A0A287PFT1 – Uncharacterized protein in Hordeum vulgare

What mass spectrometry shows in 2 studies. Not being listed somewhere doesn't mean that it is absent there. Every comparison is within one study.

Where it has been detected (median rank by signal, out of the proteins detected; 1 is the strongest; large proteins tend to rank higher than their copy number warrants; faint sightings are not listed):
root  rank 940 of 1900 (1 study)
shoot  rank 930 of 1800 (1 study)
root tip  rank 2500 of 3900 (1 study)